Title: PA14_57690 Z-ring associated protein G in Pseudomonas aeruginosa

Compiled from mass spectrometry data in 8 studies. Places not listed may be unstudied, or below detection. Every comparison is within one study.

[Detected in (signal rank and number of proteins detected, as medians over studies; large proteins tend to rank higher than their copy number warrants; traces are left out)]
• cultured cells	rank 430 of 2400 (6 studies, 120 to 1300)

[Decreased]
• Pseudomonas aeruginosa PA14 cells grown in metal-replete chemically defined medium | 10 µM calprotectin vs untreated | 2.1-fold (n=5)
• Pseudomonas aeruginosa UCBPP-PA14 cells in MOPS minimal medium | nutrient-replete growth vs 48 h nitrogen starvation | 1.6-fold (n=4)
• Pseudomonas aeruginosa PA14 liquid cultures | 6 h vs 1 h of growth | 1.6-fold (n=4)